== Oryza sativa Os06g0231300 (Os06g0231300 protein) ==

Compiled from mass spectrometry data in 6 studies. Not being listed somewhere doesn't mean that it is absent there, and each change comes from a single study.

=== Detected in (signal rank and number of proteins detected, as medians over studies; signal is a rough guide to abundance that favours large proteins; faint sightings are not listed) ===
  cultured cells	no. 300 of 1900 (1 study)
  seed	no. 1400 of 6000 (1 study)
  shoot (Oryza sativa with Rhizoctonia solani)	no. 1500 of 4300 (1 study)
  shoot	no. 1800 of 4300 (1 study)
  seedling	no. 1800 of 4200 (1 study)
  leaf	no. 2800 of 7500 (3 studies, 1800 to 3900)

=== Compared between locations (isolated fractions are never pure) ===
  Oryza sativa | seed vs leaf | 4× higher (n=3)